# Integral membrane protein (SCO0797) in Streptomyces coelicolor

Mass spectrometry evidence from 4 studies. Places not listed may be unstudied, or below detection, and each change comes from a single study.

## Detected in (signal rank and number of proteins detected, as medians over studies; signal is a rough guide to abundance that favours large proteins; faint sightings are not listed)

• cultured cells: rank 800 of 1900 (4 studies, 600 to 1300)

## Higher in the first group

• mycelium of Streptomyces coelicolor M1152 from batch fermentations vs mycelium of Streptomyces coelicolor M145 from batch fermentations; M1152 vs M145 at 33 h after inoculation: 2.1x (n=3)
• Streptomyces coelicolor colonies grown on SFM agar; strain 2H1I vs wild type: 1.7x (n=3)
• Streptomyces coelicolor colonies grown on SFM agar; strain 8H1B vs wild type: 2.1x (n=3)
• Streptomyces coelicolor colonies grown on SFM agar; strain 9H1A vs wild type: 2.4x (n=3)
• Streptomyces coelicolor colonies grown on SFM agar; strain 9H1B vs wild type: 2x (n=3)